Title: TG 18:2_18:3_20:4

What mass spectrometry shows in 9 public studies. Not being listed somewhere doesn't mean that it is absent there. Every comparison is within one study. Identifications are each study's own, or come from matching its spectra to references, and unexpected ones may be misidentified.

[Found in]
  blood plasma (Mus musculus)	2 studies
  blood plasma (Homo sapiens)	1 study
  blood (Homo sapiens)	1 study
  white adipose tissue (Homo sapiens)	1 study
  testis (Mus musculus)	1 study
  retina (Mus musculus)	1 study
  inguinal adipose tissue (Mus musculus)	1 study
  perigonadal adipose tissue (Mus musculus)	1 study
  perigonadal white adipose tissue (Mus musculus)	1 study

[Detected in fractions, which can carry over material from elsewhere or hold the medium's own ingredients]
  skeletal muscle, mitochondria (Mus musculus)	1 study

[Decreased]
  high-fat diet for 10 weeks vs chow diet, both in adult mice [blood plasma of male C57BL/6 mice]: 5.3x (n=10)